Title: Pkn3 (Serine/threonine-protein kinase N3), Mus musculus

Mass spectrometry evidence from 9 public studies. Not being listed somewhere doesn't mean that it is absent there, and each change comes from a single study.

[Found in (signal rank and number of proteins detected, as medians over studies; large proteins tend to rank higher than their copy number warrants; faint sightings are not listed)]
cortical GFP-negative cells; rank 1800 of 4700 (1 study)
bone marrow inflammatory monocytes; rank 3100 of 6700 (1 study)
bEnd.3 cells; rank 3200 of 5300 (2 studies, 2700 to 3700)

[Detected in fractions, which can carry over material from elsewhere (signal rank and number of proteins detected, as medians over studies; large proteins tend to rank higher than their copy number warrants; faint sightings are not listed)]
bone marrow, membranes; rank 1700 of 8900 (1 study)

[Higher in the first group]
in vitro polarised CD4+ T cells from spleen and lymph nodes of mice; HDAC1 knockout vs wild type, under classical Th2 polarisation: 1.6x (n=4)

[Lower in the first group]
mouse EPP2 pancreatic cancer cells with doxycycline-induced Cas9; 50 nM rapamycin (40 h) vs DMSO in Ctu1 knockout cells: 1.6x (n=5)
allograft tumors of mouse melanoma cells grown in C57BL/6 mice; Ndufs4 knockout vs non-targeting control: 1.4x (n=4)

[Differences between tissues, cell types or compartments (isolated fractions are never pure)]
Mus musculus; GFP-positive interneurons vs GFP-negative cells, both sham: 3.3x lower (n=6)

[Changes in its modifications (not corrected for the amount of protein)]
Y567 and/or T570 phosphorylation (Q8K045): hippocampus of adult male C57BL/6N mice; pilocarpine-induced status epilepticus vs mock treatment, both 4 h after, diazepam given to both: 1.8x lower (n=4)